Title: Sus scrofa NUBP2 (NUBP iron-sulfur cluster assembly factor 2, cytosolic)

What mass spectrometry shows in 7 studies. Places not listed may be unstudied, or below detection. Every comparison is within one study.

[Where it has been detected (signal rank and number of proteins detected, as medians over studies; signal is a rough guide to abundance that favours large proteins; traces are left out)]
• liver [#1900 of 5600 (1 study)]
• skeletal muscle [#1900 of 3000 (1 study)]
• pancreas [#2900 of 6500 (2 studies, 1900 to 3800)]
• longissimus dorsi muscle [#3200 of 5100 (1 study)]
• right ventricle [#3200 of 5000 (1 study)]
• left ventricle [#3200 of 5000 (1 study)]
• left atrium [#3600 of 5200 (1 study)]
• pancreatic ductal organoids [#4900 of 8300 (1 study)]